Phosphosite changes in human BT-474 breast cancer cells after brief serum stimulation [1-280 of 3362]

BT-474 is a human breast ductal carcinoma cell line. Cells were serum-starved for four hours, then stimulated with 10% fetal bovine serum for 10 minutes or left unstimulated, and lysed directly in boiling SDS. Phosphopeptides were enriched on Ti-IMAC beads and quantified label-free by data-independent acquisition. The design captures the immediate kinase response to serum growth factors.

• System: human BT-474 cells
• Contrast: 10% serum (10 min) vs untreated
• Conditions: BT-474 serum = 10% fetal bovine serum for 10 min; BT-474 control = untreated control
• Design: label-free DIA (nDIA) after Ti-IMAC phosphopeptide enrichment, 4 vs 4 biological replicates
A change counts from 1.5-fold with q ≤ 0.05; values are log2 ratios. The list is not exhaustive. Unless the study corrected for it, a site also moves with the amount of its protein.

Of 25378 phosphorylation sites compared, 1704 were higher and 1658 lower in “BT-474 serum” than in “BT-474 control”.

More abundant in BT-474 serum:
• NUMB S241 – Protein numb homolog [P49757]  +10.1, 4/4 agree
• PDZD2 S1455 – PDZ domain-containing protein 2 [O15018]  +9.7, 4/4 agree
• BRD2 S37 – Bromodomain-containing protein 2 [P25440]  +9.5, 4/4 agree
• POLR2B T204 – DNA-directed RNA polymerase II subunit RPB2 [P30876]  +9.2, 4/4 agree
• CRTC3 S413 – CREB-regulated transcription coactivator 3 [Q6UUV7]  +9.2, 4/4 agree
• BEND3 Y127 – BEN domain-containing protein 3 [Q5T5X7]  +8.7, 4/4 agree
• MAP4 S823 – Microtubule-associated protein 4 [P27816]  +8.6, 4/4 agree
• IRF6 S424 – Interferon regulatory factor 6 [O14896]  +8.0, 4/4 agree
• EDC4 S741 – Enhancer of mRNA-decapping protein 4 [Q6P2E9]  +8.0, 4/4 agree
• MACROH2A2 S173 – Core histone macro-H2A.2 [Q9P0M6]  +7.9, 4/4 agree
• KDM3B S766 – Lysine-specific demethylase 3B [Q7LBC6]  +7.9, 4/4 agree
• ITPKC Y227 – Inositol-trisphosphate 3-kinase C [Q96DU7]  +7.8, 4/4 agree
• ZBTB21 S1003 – Zinc finger and BTB domain-containing protein 21 [Q9ULJ3]  +7.7, 4/4 agree
• SETD1A T388 – Histone-lysine N-methyltransferase SETD1A [O15047]  +7.7, 4/4 agree
• EZH2 S366 – Histone-lysine N-methyltransferase EZH2 [Q15910]  +7.6, 4/4 agree
• RGS3 T808 – Regulator of G-protein signaling 3 [P49796]  +7.6, 4/4 agree
• TCF20 S419 – Transcription factor 20 [Q9UGU0]  +7.6, 4/4 agree
• FAM13A S858 – Protein FAM13A [O94988]  +7.2, 4/4 agree
• HDAC7 S358 – Histone deacetylase 7 [Q8WUI4]  +7.1, 4/4 agree
• TRERF1 T709 – Transcriptional-regulating factor 1 [Q96PN7]  +7.1, 4/4 agree
• DYNC1LI1 S516 – Cytoplasmic dynein 1 light intermediate chain 1 [Q9Y6G9]  +7.1, 4/4 agree
• KIF18B S633 – Kinesin-like protein KIF18B [Q86Y91]  +7.0, 4/4 agree
• SUGP2 T7 – SURP and G-patch domain-containing protein 2 [Q8IX01]  +7.0, 4/4 agree
• ARHGAP10 S643 – Rho GTPase-activating protein 10 [A1A4S6]  +7.0, 4/4 agree
• DNMT3A S255 – DNA (cytosine-5)-methyltransferase 3A [Q9Y6K1]  +6.9, 4/4 agree
• TP53BP2 S558 – Apoptosis-stimulating of p53 protein 2 [Q13625]  +6.9, 4/4 agree
• ELK1 T417 – ETS domain-containing protein Elk-1 [P19419]  +6.9, 4/4 agree
• RTN3 S246 – Reticulon-3 [O95197]  +6.9, 4/4 agree
• ZNHIT2 T161 – Zinc finger HIT domain-containing protein 2 [Q9UHR6]  +6.9, 4/4 agree
• SEC16A T129 – Protein transport protein Sec16A [O15027]  +6.8, 4/4 agree
• SPTBN1 S2338 – Spectrin beta chain, non-erythrocytic 1 [Q01082]  +6.8, 4/4 agree
• CLMN S165 – Calmin [Q96JQ2]  +6.7, 4/4 agree
• METTL3 S58 – N(6)-adenosine-methyltransferase catalytic subunit METTL3 [Q86U44]  +6.7, 4/4 agree
• SPECC1L T865 – Cytospin-A [Q69YQ0]  +6.7, 4/4 agree
• BTRC S284 – F-box/WD repeat-containing protein 1A [Q9Y297]  +6.7, 4/4 agree
• CASK Y12 – Peripheral plasma membrane protein CASK [O14936]  +6.7, 4/4 agree
• WIZ T1153 – Protein Wiz [O95785]  +6.7, 4/4 agree
• RGS10 S16 – Regulator of G-protein signaling 10 [O43665]  +6.7, 4/4 agree
• MTMR3 S903 – Phosphatidylinositol-3,5-bisphosphate 3-phosphatase MTMR3 [Q13615]  +6.7, 4/4 agree
• NUP214 S1272 – Nuclear pore complex protein Nup214 [P35658]  +6.6, 4/4 agree
• UBR5 S2369 – E3 ubiquitin-protein ligase UBR5 [O95071]  +6.6, 4/4 agree
• FAM83H S513 – Protein FAM83H [Q6ZRV2]  +6.6, 4/4 agree
• TAF9 S149 – Transcription initiation factor TFIID subunit 9 [Q16594]  +6.5, 4/4 agree
• ARHGAP29 S1185 – Rho GTPase-activating protein 29 [Q52LW3]  +6.5, 4/4 agree
• DYNC1LI1 T515 – Cytoplasmic dynein 1 light intermediate chain 1 [Q9Y6G9]  +6.4, 4/4 agree
• AHNAK T5184 – Neuroblast differentiation-associated protein AHNAK [Q09666]  +6.4, 4/4 agree
• TAOK2 S777 – Serine/threonine-protein kinase TAO2 [Q9UL54]  +6.4, 4/4 agree
• GORAB S93 – RAB6-interacting golgin [Q5T7V8]  +6.4, 4/4 agree
• RBM7 S204 – RNA-binding protein 7 [Q9Y580]  +6.4, 4/4 agree
• CBLL1 S290 – E3 ubiquitin-protein ligase Hakai [Q75N03]  +6.4, 4/4 agree
• MACROH2A1 T174 – Core histone macro-H2A.1 [O75367]  +6.4, 4/4 agree
• IRS1 T309 – Insulin receptor substrate 1 [P35568]  +6.3, 4/4 agree
• POLR1G S128 – DNA-directed RNA polymerase I subunit RPA34 [O15446]  +6.3, 4/4 agree
• BOD1L1 S659 – Biorientation of chromosomes in cell division protein 1-like 1 [Q8NFC6]  +6.3, 4/4 agree
• MYRIP S534 – Rab effector MyRIP [Q8NFW9]  +6.3, 4/4 agree
• NHSL2 S342 – NHS-like protein 2 [Q5HYW2]  +6.3, 4/4 agree
• PLEKHA5 T56 – Pleckstrin homology domain-containing family A member 5 [Q9HAU0]  +6.3, 4/4 agree
• TC2N S24 – Tandem C2 domains nuclear protein [Q8N9U0]  +6.3, 4/4 agree
• TRERF1 Y708 – Transcriptional-regulating factor 1 [Q96PN7]  +6.2, 4/4 agree
• TRERF1 S715 – Transcriptional-regulating factor 1 [Q96PN7]  +6.2, 4/4 agree
• ANKRD11 S73 – Ankyrin repeat domain-containing protein 11 [Q6UB99]  +6.2, 4/4 agree
• AFG2A S149 – ATPase family gene 2 protein homolog A [Q8NB90]  +6.2, 4/4 agree
• SETD1A T1167 – Histone-lysine N-methyltransferase SETD1A [O15047]  +6.2, 4/4 agree
• WWC3 S589 – Protein WWC3 [Q9ULE0]  +6.1, 4/4 agree
• ERCC6L S755 – DNA excision repair protein ERCC-6-like [Q2NKX8]  +6.1, 4/4 agree
• STK17B S12 – Serine/threonine-protein kinase 17B [O94768]  +6.1, 4/4 agree
• MDH1 S188 – Malate dehydrogenase, cytoplasmic [P40925]  +6.1, 4/4 agree
• BBC3 T216 – Bcl-2-binding component 3, isoforms 3/4 [Q96PG8]  +6.1, 4/4 agree
• RHBDF1 S60 – Inactive rhomboid protein 1 [Q96CC6]  +6.1, 4/4 agree
• NEDD4L T302 – E3 ubiquitin-protein ligase NEDD4-like [Q96PU5]  +6.1, 4/4 agree
• SZT2 S2136 – KICSTOR complex protein SZT2 [Q5T011]  +6.0, 4/4 agree
• MARK2 S624 – Serine/threonine-protein kinase MARK2 [Q7KZI7]  +6.0, 4/4 agree
• PLCB3 S933 – 1-phosphatidylinositol 4,5-bisphosphate phosphodiesterase beta-3 [Q01970]  +6.0, 4/4 agree
• BICRA T921 – BRD4-interacting chromatin-remodeling complex-associated protein [Q9NZM4]  +6.0, 4/4 agree
• CREM S274 – cAMP-responsive element modulator [Q03060]  +6.0, 4/4 agree
• MAP2K5 S142 – Dual specificity mitogen-activated protein kinase kinase 5 [Q13163]  +5.9, 4/4 agree
• CBX6 S280 – Chromobox protein homolog 6 [O95503]  +5.9, 4/4 agree
• GAB2 S480 – GRB2-associated-binding protein 2 [Q9UQC2]  +5.9, 4/4 agree
• PHF20L1 T420 – PHD finger protein 20-like protein 1 [A8MW92]  +5.8, 4/4 agree
• ATAD5 S602 – ATPase family AAA domain-containing protein 5 [Q96QE3]  +5.8, 4/4 agree
• MAGI3 S1449 – Membrane-associated guanylate kinase, WW and PDZ domain-containing protein 3 [Q5TCQ9]  +5.8, 4/4 agree
• ARHGEF18 S1348 – Rho guanine nucleotide exchange factor 18 [Q6ZSZ5]  +5.8, 4/4 agree
• BICRA T925 – BRD4-interacting chromatin-remodeling complex-associated protein [Q9NZM4]  +5.8, 4/4 agree
• RPS6KA3 T577 – Ribosomal protein S6 kinase alpha-3 [P51812]  +5.8, 4/4 agree
• AMOT S309 – Angiomotin [Q4VCS5]  +5.7, 4/4 agree
• NFIA S280 – Nuclear factor 1 A-type [Q12857]  +5.7, 4/4 agree
• CENPC S55 – Centromere protein C [Q03188]  +5.7, 4/4 agree
• MPHOSPH9 S516 – M-phase phosphoprotein 9 [Q99550]  +5.7, 4/4 agree
• SYTL1 S470 – Synaptotagmin-like protein 1 [Q8IYJ3]  +5.7, 4/4 agree
• SP4 S638 – Transcription factor Sp4 [Q02446]  +5.7, 4/4 agree
• ZFAND2B S173 – AN1-type zinc finger protein 2B [Q8WV99]  +5.6, 4/4 agree
• KALRN S1756 – Kalirin [O60229]  +5.6, 4/4 agree
• SARG S429 – Specifically androgen-regulated gene protein [Q9BW04]  +5.6, 4/4 agree
• TANC2 S1445 – Protein TANC2 [Q9HCD6]  +5.6, 4/4 agree
• PLEKHM1 S529 – Pleckstrin homology domain-containing family M member 1 [Q9Y4G2]  +5.6, 4/4 agree
• TEX2 S91 – Testis-expressed protein 2 [Q8IWB9]  +5.6, 4/4 agree
• PRKD1 S237 – Serine/threonine-protein kinase D1 [Q15139]  +5.6, 4/4 agree
• ULK1 S761 – Serine/threonine-protein kinase ULK1 [O75385]  +5.6, 4/4 agree
• ERF T357 – ETS domain-containing transcription factor ERF [P50548]  +5.6, 4/4 agree
• RHBDF1 S346 – Inactive rhomboid protein 1 [Q96CC6]  +5.6, 4/4 agree
• PRKAG2 S87 – 5'-AMP-activated protein kinase subunit gamma-2 [Q9UGJ0]  +5.5, 4/4 agree
• KAT5 S190 – Histone acetyltransferase KAT5 [Q92993]  +5.5, 4/4 agree
• LIMD1 S211 – LIM domain-containing protein 1 [Q9UGP4]  +5.5, 4/4 agree
• SIN3A S263 – Paired amphipathic helix protein Sin3a [Q96ST3]  +5.5, 4/4 agree
• POLR1G S136 – DNA-directed RNA polymerase I subunit RPA34 [O15446]  +5.5, 4/4 agree
• DUS3L S236 – tRNA-dihydrouridine(47) synthase [NAD(P)(+)]-like [Q96G46]  +5.5, 4/4 agree
• HUWE1 T1123 – E3 ubiquitin-protein ligase HUWE1 [Q7Z6Z7]  +5.5, 4/4 agree
• KHSRP S144 – Far upstream element-binding protein 2 [Q92945]  +5.5, 4/4 agree
• MARK2 S551 – Serine/threonine-protein kinase MARK2 [Q7KZI7]  +5.5, 4/4 agree
• ZNF142 S991 – Zinc finger protein 142 [P52746]  +5.5, 4/4 agree
• SOS1 S1229 – Son of sevenless homolog 1 [Q07889]  +5.4, 4/4 agree
• POM121C S328 – Nuclear envelope pore membrane protein POM 121C [A8CG34]  +5.4, 4/4 agree
• SETD1B Y1763 – Histone-lysine N-methyltransferase SETD1B [Q9UPS6]  +5.4, 4/4 agree
• MED1 S1439 – Mediator of RNA polymerase II transcription subunit 1 [Q15648]  +5.4, 4/4 agree
• NCOA5 T379 – Nuclear receptor coactivator 5 [Q9HCD5]  +5.4, 4/4 agree
• HIVEP2 S389 – Transcription factor HIVEP2 [P31629]  +5.4, 4/4 agree
• PRRC2C S799 – Protein PRRC2C [Q9Y520]  +5.4, 4/4 agree
• MICAL3 S1173 – [F-actin]-monooxygenase MICAL3 [Q7RTP6]  +5.4, 4/4 agree
• CD99 S91 – CD99 antigen [P14209]  +5.4, 4/4 agree
• SFSWAP S742 – Splicing factor, suppressor of white-apricot homolog [Q12872]  +5.3, 4/4 agree
• STBD1 S148 – Starch-binding domain-containing protein 1 [O95210]  +5.3, 4/4 agree
• PKP2 S225 – Plakophilin-2 [Q99959]  +5.3, 4/4 agree
• PRKAG2 S90 – 5'-AMP-activated protein kinase subunit gamma-2 [Q9UGJ0]  +5.3, 4/4 agree
• CWC25 S410 – Pre-mRNA-splicing factor CWC25 homolog [Q9NXE8]  +5.3, 4/4 agree
• PLEKHA5 T408 – Pleckstrin homology domain-containing family A member 5 [Q9HAU0]  +5.3, 4/4 agree
• MED1 S1433 – Mediator of RNA polymerase II transcription subunit 1 [Q15648]  +5.3, 4/4 agree
• SIMC1 T69 – SUMO-interacting motif-containing protein 1 [Q8NDZ2]  +5.3, 4/4 agree
• RAB3GAP1 S537 – Rab3 GTPase-activating protein catalytic subunit [Q15042]  +5.3, 4/4 agree
• HIVEP1 S1000 – Zinc finger protein 40 [P15822]  +5.2, 4/4 agree
• GREB1 S1190 – Protein GREB1 [Q4ZG55]  +5.2, 4/4 agree
• KMT2C S859 – Histone-lysine N-methyltransferase 2C [Q8NEZ4]  +5.2, 4/4 agree
• BLOC1S3 S89 – Biogenesis of lysosome-related organelles complex 1 subunit 3 [Q6QNY0]  +5.2, 4/4 agree
• BAZ1A S1339 – Bromodomain adjacent to zinc finger domain protein 1A [Q9NRL2]  +5.2, 4/4 agree
• FBXO42 S373 – F-box only protein 42 [Q6P3S6]  +5.2, 4/4 agree
• LRRC41 T327 – Leucine-rich repeat-containing protein 41 [Q15345]  +5.2, 4/4 agree
• RFX5 S183 – DNA-binding protein RFX5 [P48382]  +5.2, 4/4 agree
• ASF1A S175 – Histone chaperone ASF1A [Q9Y294]  +5.2, 4/4 agree
• SNTB1 S225 – Beta-1-syntrophin [Q13884]  +5.1, 4/4 agree
• SHROOM3 S1480 – Protein Shroom3 [Q8TF72]  +5.1, 4/4 agree
• TSC22D4 S263 – TSC22 domain family protein 4 [Q9Y3Q8]  +5.1, 4/4 agree

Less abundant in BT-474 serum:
• PTPN23 S1122 – Tyrosine-protein phosphatase non-receptor type 23 [Q9H3S7]  -11.0, 4/4 agree
• WIZ T998 – Protein Wiz [O95785]  -9.8, 4/4 agree
• CBL S669 – E3 ubiquitin-protein ligase CBL [P22681]  -9.2, 4/4 agree
• PLEKHA7 T870 – Pleckstrin homology domain-containing family A member 7 [Q6IQ23]  -8.5, 4/4 agree
• ARHGAP32 S594 – Rho GTPase-activating protein 32 [A7KAX9]  -8.3, 4/4 agree
• PPP1R37 S597 – Protein phosphatase 1 regulatory subunit 37 [O75864]  -8.2, 4/4 agree
• STAU2 S486 – Double-stranded RNA-binding protein Staufen homolog 2 [Q9NUL3]  -7.9, 4/4 agree
• PRKD3 S31 – Serine/threonine-protein kinase D3 [O94806]  -7.7, 4/4 agree
• MACROH2A1 S173 – Core histone macro-H2A.1 [O75367]  -7.6, 4/4 agree
• REPS1 T539 – RalBP1-associated Eps domain-containing protein 1 [Q96D71]  -7.6, 4/4 agree
• HERC1 T2746 – Probable E3 ubiquitin-protein ligase HERC1 [Q15751]  -7.5, 4/4 agree
• AHNAK S4520 – Neuroblast differentiation-associated protein AHNAK [Q09666]  -7.5, 4/4 agree
• PLCH1 S1059 – 1-phosphatidylinositol 4,5-bisphosphate phosphodiesterase eta-1 [Q4KWH8]  -7.4, 4/4 agree
• MAP7D1 S72 – MAP7 domain-containing protein 1 [Q3KQU3]  -7.4, 4/4 agree
• IBTK S992 – Inhibitor of Bruton tyrosine kinase [Q9P2D0]  -7.4, 4/4 agree
• ELL S309 – RNA polymerase II elongation factor ELL [P55199]  -7.3, 4/4 agree
• DBNL S272 – Drebrin-like protein [Q9UJU6]  -7.2, 4/4 agree
• USP32 S1376 – Ubiquitin carboxyl-terminal hydrolase 32 [Q8NFA0]  -7.2, 4/4 agree
• TP53BP2 S556 – Apoptosis-stimulating of p53 protein 2 [Q13625]  -7.1, 4/4 agree
• SUDS3 S236 – Sin3 histone deacetylase corepressor complex component SDS3 [Q9H7L9]  -7.1, 4/4 agree
• ZNF48 S416 – Zinc finger protein 48 [Q96MX3]  -7.0, 4/4 agree
• WNK2 S49 – Serine/threonine-protein kinase WNK2 [Q9Y3S1]  -6.8, 4/4 agree
• FGD6 S554 – FYVE, RhoGEF and PH domain-containing protein 6 [Q6ZV73]  -6.8, 4/4 agree
• VTI1B S138 – Vesicle transport through interaction with t-SNAREs homolog 1B [Q9UEU0]  -6.7, 4/4 agree
• CEP85 S102 – Centrosomal protein of 85 kDa [Q6P2H3]  -6.7, 4/4 agree
• SEC16A T600 – Protein transport protein Sec16A [O15027]  -6.6, 4/4 agree
• SNX5 S22 – Sorting nexin-5 [Q9Y5X3]  -6.6, 4/4 agree
• CORO1B S441 – Coronin-1B [Q9BR76]  -6.6, 4/4 agree
• TCF20 T1334 – Transcription factor 20 [Q9UGU0]  -6.6, 4/4 agree
• DOCK6 S880 – Dedicator of cytokinesis protein 6 [Q96HP0]  -6.5, 4/4 agree
• NBN S347 – Nibrin [O60934]  -6.5, 4/4 agree
• OXSR1 T185 – Serine/threonine-protein kinase OSR1 [O95747]  -6.5, 4/4 agree
• TRIP12 S987 – E3 ubiquitin-protein ligase TRIP12 [Q14669]  -6.5, 4/4 agree
• LRCH4 S513 – Leucine-rich repeat and calponin homology domain-containing protein 4 [O75427]  -6.4, 4/4 agree
• RPRD2 T495 – Regulation of nuclear pre-mRNA domain-containing protein 2 [Q5VT52]  -6.4, 4/4 agree
• PRPF6 T227 – Pre-mRNA-processing factor 6 [O94906]  -6.4, 4/4 agree
• AHNAK S4953 – Neuroblast differentiation-associated protein AHNAK [Q09666]  -6.4, 4/4 agree
• PAK2 S20 – Serine/threonine-protein kinase PAK 2 [Q13177]  -6.3, 4/4 agree
• TBC1D17 S604 – TBC1 domain family member 17 [Q9HA65]  -6.3, 4/4 agree
• GORASP1 S241 – Golgi reassembly-stacking protein 1 [Q9BQQ3]  -6.3, 4/4 agree
• TET3 S687 – Methylcytosine dioxygenase TET3 [O43151]  -6.3, 4/4 agree
• TET2 T397 – Methylcytosine dioxygenase TET2 [Q6N021]  -6.3, 4/4 agree
• PFN1 S92 – Profilin-1 [P07737]  -6.3, 4/4 agree
• RBM34 S58 – RNA-binding protein 34 [P42696]  -6.2, 4/4 agree
• SRSF4 S179 – Serine/arginine-rich splicing factor 4 [Q08170]  -6.2, 4/4 agree
• IQCE S583 – IQ domain-containing protein E [Q6IPM2]  -6.2, 4/4 agree
• PLEKHA7 S363 – Pleckstrin homology domain-containing family A member 7 [Q6IQ23]  -6.1, 4/4 agree
• MAP4 S742 – Microtubule-associated protein 4 [P27816]  -6.1, 4/4 agree
• PIAS1 S485 – E3 SUMO-protein ligase PIAS1 [O75925]  -6.1, 4/4 agree
• SUB1 S58 – Activated RNA polymerase II transcriptional coactivator p15 [P53999]  -6.1, 4/4 agree
• DEPDC5 S1099 – GATOR1 complex protein DEPDC5 [O75140]  -6.1, 4/4 agree
• KLF8 S48 – Krueppel-like factor 8 [O95600]  -6.0, 4/4 agree
• DTL S428 – Denticleless protein homolog [Q9NZJ0]  -6.0, 4/4 agree
• PLEKHN1 S497 – Pleckstrin homology domain-containing family N member 1 [Q494U1]  -6.0, 4/4 agree
• BAG3 S386 – BAG family molecular chaperone regulator 3 [O95817]  -6.0, 4/4 agree
• PEX14 S260 – Peroxisomal membrane protein PEX14 [O75381]  -5.9, 4/4 agree
• IKBKB S692 – Inhibitor of nuclear factor kappa-B kinase subunit beta [O14920]  -5.9, 4/4 agree
• CRACDL S529 – CRACD-like protein [Q6NV74]  -5.9, 4/4 agree
• SORBS1 T370 – Sorbin and SH3 domain-containing protein 1 [Q9BX66]  -5.9, 4/4 agree
• EPB41L1 S648 – Band 4.1-like protein 1 [Q9H4G0]  -5.9, 4/4 agree
• ZFP36L2 S259 – mRNA decay activator protein ZFP36L2 [P47974]  -5.9, 4/4 agree
• MTUS1 S399 – Microtubule-associated tumor suppressor 1 [Q9ULD2]  -5.8, 4/4 agree
• CRACD T1174 – Capping protein-inhibiting regulator of actin dynamics [Q6ZU35]  -5.8, 4/4 agree
• DLG1 T595 – Disks large homolog 1 [Q12959]  -5.8, 4/4 agree
• SIPA1L1 S114 – Signal-induced proliferation-associated 1-like protein 1 [O43166]  -5.8, 4/4 agree
• PHACTR4 S150 – Phosphatase and actin regulator 4 [Q8IZ21]  -5.8, 4/4 agree
• NUP88 S168 – Nuclear pore complex protein Nup88 [Q99567]  -5.7, 4/4 agree
• SP100 S451 – Nuclear autoantigen Sp-100 [P23497]  -5.7, 4/4 agree
• ATF2 S62 – Cyclic AMP-dependent transcription factor ATF-2 [P15336]  -5.7, 4/4 agree
• ABLIM1 T351 – Actin-binding LIM protein 1 [O14639]  -5.7, 4/4 agree
• ARHGEF1 S267 – Rho guanine nucleotide exchange factor 1 [Q92888]  -5.7, 4/4 agree
• GOLGA3 S22 – Golgin subfamily A member 3 [Q08378]  -5.7, 4/4 agree
• PKP4 Y372 – Plakophilin-4 [Q99569]  -5.7, 4/4 agree
• HERPUD2 T90 – Homocysteine-responsive endoplasmic reticulum-resident ubiquitin-like domain member 2 protein [Q9BSE4]  -5.6, 4/4 agree
• SH3D21 T322 – SH3 domain-containing protein 21 [A4FU49]  -5.6, 4/4 agree
• EXPH5 S1238 – Exophilin-5 [Q8NEV8]  -5.6, 4/4 agree
• DENND1A S473 – DENN domain-containing protein 1A [Q8TEH3]  -5.6, 4/4 agree
• SMARCC2 T726 – SWI/SNF complex subunit SMARCC2 [Q8TAQ2]  -5.5, 4/4 agree
• SPECC1 S112 – Cytospin-B [Q5M775]  -5.5, 4/4 agree
• CXADR S301 – Coxsackievirus and adenovirus receptor [P78310]  -5.5, 4/4 agree
• KAT6B S445 – Histone acetyltransferase KAT6B [Q8WYB5]  -5.5, 4/4 agree
• C6orf132 S1139 – Uncharacterized protein C6orf132 [Q5T0Z8]  -5.4, 4/4 agree
• TSC2 S1420 – Tuberin [P49815]  -5.4, 4/4 agree
• BRWD3 S1466 – Bromodomain and WD repeat-containing protein 3 [Q6RI45]  -5.4, 4/4 agree
• RNF20 S136 – E3 ubiquitin-protein ligase BRE1A [Q5VTR2]  -5.4, 4/4 agree
• CRACDL T772 – CRACD-like protein [Q6NV74]  -5.4, 4/4 agree
• SIN3A S274 – Paired amphipathic helix protein Sin3a [Q96ST3]  -5.4, 4/4 agree
• HPS5 S437 – BLOC-2 complex member HPS5 [Q9UPZ3]  -5.4, 4/4 agree
• ARHGAP32 T496 – Rho GTPase-activating protein 32 [A7KAX9]  -5.3, 4/4 agree
• SHROOM2 T219 – Protein Shroom2 [Q13796]  -5.3, 4/4 agree
• LASP1 Y186 – LIM and SH3 domain protein 1 [Q14847]  -5.3, 4/4 agree
• PLEKHA5 T868 – Pleckstrin homology domain-containing family A member 5 [Q9HAU0]  -5.2, 4/4 agree
• RNF214 S494 – RING finger protein 214 [Q8ND24]  -5.2, 4/4 agree
• HIVEP1 S1147 – Zinc finger protein 40 [P15822]  -5.2, 4/4 agree
• REPS2 S187 – RalBP1-associated Eps domain-containing protein 2 [Q8NFH8]  -5.2, 4/4 agree
• TNK2 S724 – Activated CDC42 kinase 1 [Q07912]  -5.2, 4/4 agree
• CUX1 S909 – Homeobox protein cut-like 1 [P39880]  -5.2, 4/4 agree
• SRSF1 S234 – Serine/arginine-rich splicing factor 1 [Q07955]  -5.1, 4/4 agree
• GRAMD2B S72 – GRAM domain-containing protein 2B [Q96HH9]  -5.1, 4/4 agree
• GAB2 S140 – GRB2-associated-binding protein 2 [Q9UQC2]  -5.1, 4/4 agree
• ARHGEF18 S1264 – Rho guanine nucleotide exchange factor 18 [Q6ZSZ5]  -5.1, 4/4 agree
• RWDD2B S173 – RWD domain-containing protein 2B [P57060]  -5.0, 4/4 agree
• NCOR1 S2358 – Nuclear receptor corepressor 1 [O75376]  -5.0, 4/4 agree
• PLEKHA2 S349 – Pleckstrin homology domain-containing family A member 2 [Q9HB19]  -5.0, 4/4 agree
• ATXN2 S814 – Ataxin-2 [Q99700]  -5.0, 4/4 agree
• SRCIN1 S366 – SRC kinase signaling inhibitor 1 [Q9C0H9]  -5.0, 4/4 agree
• IQSEC1 S198 – IQ motif and SEC7 domain-containing protein 1 [Q6DN90]  -5.0, 4/4 agree
• JADE1 S89 – Protein Jade-1 [Q6IE81]  -5.0, 4/4 agree
• CCDC9 T389 – Coiled-coil domain-containing protein 9 [Q9Y3X0]  -5.0, 4/4 agree
• ZDHHC5 S415 – Palmitoyltransferase ZDHHC5 [Q9C0B5]  -4.9, 4/4 agree
• ZFHX3 S2500 – Zinc finger homeobox protein 3 [Q15911]  -4.9, 4/4 agree
• ADGRL1 T1156 – Adhesion G protein-coupled receptor L1 [O94910]  -4.9, 4/4 agree
• PDZD2 S2398 – PDZ domain-containing protein 2 [O15018]  -4.9, 4/4 agree
• KIAA1210 S588 – Acrosomal protein KIAA1210 [Q9ULL0]  -4.9, 4/4 agree
• RHBDF1 S49 – Inactive rhomboid protein 1 [Q96CC6]  -4.9, 4/4 agree
• MKI67 S2538 – Proliferation marker protein Ki-67 [P46013]  -4.9, 4/4 agree
• C6orf132 S314 – Uncharacterized protein C6orf132 [Q5T0Z8]  -4.9, 4/4 agree
• C6orf132 S1087 – Uncharacterized protein C6orf132 [Q5T0Z8]  -4.9, 4/4 agree
• AMOT S332 – Angiomotin [Q4VCS5]  -4.9, 4/4 agree
• WDR20 S465 – WD repeat-containing protein 20 [Q8TBZ3]  -4.9, 4/4 agree
• PLEKHG4B T996 – Pleckstrin homology domain-containing family G member 4B [Q96PX9]  -4.9, 4/4 agree
• SMAD1 S321 – Mothers against decapentaplegic homolog 1 [Q15797]  -4.8, 4/4 agree
• CHAF1B T433 – Chromatin assembly factor 1 subunit B [Q13112]  -4.8, 4/4 agree
• ENPP1 Y75 – Ectonucleotide pyrophosphatase/phosphodiesterase family member 1 [P22413]  -4.8, 4/4 agree
• TRAFD1 S209 – TRAF-type zinc finger domain-containing protein 1 [O14545]  -4.8, 4/4 agree
• RALGAPB S414 – Ral GTPase-activating protein subunit beta [Q86X10]  -4.8, 4/4 agree
• RGS7 S229 – Regulator of G-protein signaling 7 [P49802]  -4.8, 4/4 agree
• ABL1 T823 – Tyrosine-protein kinase ABL1 [P00519]  -4.8, 4/4 agree
• EXPH5 S888 – Exophilin-5 [Q8NEV8]  -4.8, 4/4 agree
• ASAP1 S13 – Arf-GAP with SH3 domain, ANK repeat and PH domain-containing protein 1 [Q9ULH1]  -4.7, 4/4 agree
• ZC3H14 S581 – Zinc finger CCCH domain-containing protein 14 [Q6PJT7]  -4.7, 4/4 agree
• MLLT6 S512 – Protein AF-17 [P55198]  -4.7, 4/4 agree
• C1orf226 S72 – Uncharacterized protein C1orf226 [A1L170]  -4.7, 4/4 agree
• UBE4B T30 – Ubiquitin conjugation factor E4 B [O95155]  -4.7, 4/4 agree
• ZNF425 S83 – Zinc finger protein 425 [Q6IV72]  -4.7, 4/4 agree
• FOXJ2 S164 – Forkhead box protein J2 [Q9P0K8]  -4.7, 4/4 agree
• RRAGC S2 – Ras-related GTP-binding protein C [Q9HB90]  -4.6, 4/4 agree
• AHCTF1 S2039 – Protein ELYS [Q8WYP5]  -4.6, 4/4 agree
• HIVEP2 S166 – Transcription factor HIVEP2 [P31629]  -4.6, 4/4 agree
• TMEM17 S193 – Transmembrane protein 17 [Q86X19]  -4.6, 4/4 agree

Among the sites that rise are ELK1 T417 and S422 on the ternary complex factor Elk-1, a classic nuclear target of ERK. Sites on chromatin regulators such as EZH2, DNMT3A, HDAC7 and SETD1A also rise. The largest folds come from sites detected in essentially one condition only, so their size reflects the detection floor.